== dl3250c, AT4g14420/dl3250c, Arabidopsis thaliana ==

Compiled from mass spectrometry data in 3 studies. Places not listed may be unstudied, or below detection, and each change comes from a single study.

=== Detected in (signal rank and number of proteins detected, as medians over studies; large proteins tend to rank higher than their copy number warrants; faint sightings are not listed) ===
- seed [#2000 of 7800 (1 study)]
- seedling [#3100 of 6800 (1 study)]

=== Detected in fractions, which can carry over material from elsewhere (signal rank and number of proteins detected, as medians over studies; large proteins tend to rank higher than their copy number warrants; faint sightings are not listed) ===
- seed, polysomes [#660 of 6400 (1 study)]
- seed, monosomes [#1200 of 5900 (1 study)]

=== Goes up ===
- Cvi-0 vs Col-0, imbibed seeds, monosomal fraction, in seeds of Arabidopsis thaliana accession Cvi-0 vs seeds of Arabidopsis thaliana accession Col-0: 5.8-fold (n=3)